**SCNN1A (Epithelial sodium channel subunit alpha), Homo sapiens [P37088]**

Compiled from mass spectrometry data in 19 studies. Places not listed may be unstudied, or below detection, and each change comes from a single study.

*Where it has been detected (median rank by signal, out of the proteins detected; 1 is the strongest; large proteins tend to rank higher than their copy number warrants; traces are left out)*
- urine | rank 940 of 2100 (2 studies, 750 to 1100)
- H441 cells | rank 4600 of 7700 (2 studies, 4300 to 4800)
- MDA-MB-231 cells | rank 6100 of 9400 (1 study)
- Merkel cell carcinoma xenograft tumor (Homo sapiens with Mus musculus) | rank 6900 of 11000 (1 study)
- LS180 cells | rank 7600 of 11000 (1 study)

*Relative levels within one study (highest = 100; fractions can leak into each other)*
- HCC1954 cells 100, HCC1937 cells 72, SK-BR-3 cells 70, LCC2 cells 67, down to BT-549 cells 45

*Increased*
- CB039 (24 h) vs DMSO, in human HCT-116 colon cancer cells: 2.7x (n=4)
- CB093 (24 h) vs DMSO, in human HCT-116 colon cancer cells: 2.1x (n=4)
- auxin-induced UPF1 depletion (6 h) vs DMSO, in human HCT116 cells with auxin-inducible degron-tagged UPF1: 2x (n=4)
- auxin-induced UPF1 depletion (12 h) vs DMSO, in human HCT116 cells with auxin-inducible degron-tagged UPF1: 4.1x (n=3)
- auxin-induced UPF1 depletion (15 h) vs DMSO, in human HCT116 cells with auxin-inducible degron-tagged UPF1: 4.2x (n=5)
- auxin-induced UPF1 depletion (18 h) vs DMSO, in human HCT116 cells with auxin-inducible degron-tagged UPF1: 5.3x (n=5)
- auxin-induced UPF1 depletion (24 h) vs DMSO, in human HCT116 cells with auxin-inducible degron-tagged UPF1: 8.9x (n=4)
- day 17 of differentiation vs day 0, in human induced pluripotent stem cells differentiated into keratinocytes in culture: 1.5x (n=5)
- large cell neuroendocrine carcinoma vs adenocarcinoma, in early-stage non-small cell lung cancer tumours: 1.5x (n=10)

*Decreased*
- 22Rv1 prostate cancer cells vs benign RWPE-1 cells, both in MEM, in human 22Rv1 prostate cancer cells vs human RWPE-1 benign prostate epithelial cells: quantified only in RWPE-1 MEM (n=3)
- embryoid body differentiation vs undifferentiated stem cells, in embryoid bodies differentiated from human H9 embryonic stem cells vs human H9 embryonic stem cells: 1.5x (n=3)
- gefitinib-resistant HCC827/GR vs parental HCC827, in human HCC827 lung adenocarcinoma cells: quantified only in HCC827 parental (n=3)
- passage 0 vs day 17 of differentiation, in human induced pluripotent stem cells differentiated into keratinocytes in culture: quantified only in Day 17 (n=5)
- day 3 of neuronal differentiation vs undifferentiated iPSCs, in human KOLF2.1J iPSCs differentiated into neurons in culture: 8900x (n=5)
- day 10 of neuronal differentiation vs undifferentiated iPSCs, in human KOLF2.1J iPSCs differentiated into neurons in culture: quantified only in day 0 (n=5)
- day 14 of neuronal differentiation vs undifferentiated iPSCs, in human KOLF2.1J iPSCs differentiated into neurons in culture: quantified only in day 0 (n=5)
- day 21 of neuronal differentiation vs undifferentiated iPSCs, in human KOLF2.1J iPSCs differentiated into neurons in culture: quantified only in day 0 (n=5)
- day 28 of neuronal differentiation vs undifferentiated iPSCs, in human KOLF2.1J iPSCs differentiated into neurons in culture: quantified only in day 0 (n=5)
- LNCaP prostate cancer cells vs benign RWPE-1 cells, both in MEM, in human LNCaP prostate cancer cells vs human RWPE-1 benign prostate epithelial cells: quantified only in RWPE-1 MEM (n=3)
- compound T (48 h) vs DMSO, in human NCI-H660 cells: 1.9x (n=3)
- 5 uM brequinar (7 days) vs DMSO, in human PaTu-8902 pancreatic cancer cells: 1.9x (n=3)
- PC3 prostate cancer cells vs benign RWPE-1 cells, both in MEM, in human PC3 prostate cancer cells vs human RWPE-1 benign prostate epithelial cells: quantified only in RWPE-1 MEM (n=3)
- KSFM vs MEM culture medium in RWPE-1 cells, in human RWPE-1 benign prostate epithelial cells: 3.1x (n=3)
- acidic pH 6.4 vs pH 7.4, both in hypoxia, in human SW1222 colorectal cancer cells: 2.4x (n=3)